Pradc1, Protease-associated domain-containing protein 1 in Mus musculus [Q9D9N8]

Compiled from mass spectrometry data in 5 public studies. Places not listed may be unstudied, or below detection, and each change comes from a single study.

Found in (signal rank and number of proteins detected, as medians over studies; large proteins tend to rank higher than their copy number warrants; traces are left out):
B cells  #5000 of 7500 (1 study)
round spermatids  #4900 of 7000 (1 study)

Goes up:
GCN2iB vs DMSO, in normal arginine medium — mouse MBEC4 brain microvascular endothelial cells — 1.9-fold (n=3)
zygotene vs leptotene spermatocytes — sorted male germ cells from mouse testis — 3.3-fold (n=3)

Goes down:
low arginine vs normal arginine medium, both with GCN2iB — mouse MBEC4 brain microvascular endothelial cells — 2.1-fold (n=3)
4F mini-oocytes (day 21) vs in vivo fully grown oocytes — oocyte-like cells (mini-oocytes) induced in culture from mouse embryonic stem cells vs fully grown oocytes collected from ovaries of mice — 1.5-fold (n=3)
pathogenic Th2 (TSLP + anti-GITR) vs classical Th2 polarisation, in HDAC1 knockout cells — in vitro polarised CD4+ T cells from spleen and lymph nodes of mice — 1.8-fold (n=4)